## Homo sapiens FOLH1B (Putative N-acetylated-alpha-linked acidic dipeptidase)

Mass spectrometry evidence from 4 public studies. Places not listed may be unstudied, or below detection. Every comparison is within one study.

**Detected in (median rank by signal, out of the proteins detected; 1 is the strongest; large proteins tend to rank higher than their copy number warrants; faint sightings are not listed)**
* seminal plasma — #400 of 780 (1 study)
* semen — #620 of 1800 (1 study)
* white matter — #790 of 1200 (1 study)
* Mast97 cells — #3400 of 8700 (1 study)
* KCNR cells — #3800 of 8700 (1 study)
* MAST109 cells — #4100 of 8700 (1 study)

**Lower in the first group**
* human induced pluripotent stem cells 201B7 vs human dermal fibroblasts HDF1388 in culture | iPSC 201B7 vs parental dermal fibroblasts | quantified only in Fibroblasts (n=3)